**LOC100800328 (ubiquitinyl hydrolase 1), Glycine max**

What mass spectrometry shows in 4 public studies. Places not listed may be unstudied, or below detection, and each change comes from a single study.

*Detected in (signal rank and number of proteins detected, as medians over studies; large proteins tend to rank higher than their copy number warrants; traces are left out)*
* root; no. 470 of 5500 (1 study)
* radicle; no. 960 of 3100 (1 study)
* tofu; no. 660 of 1300 (1 study)
* leaf; no. 1200 of 1900 (1 study)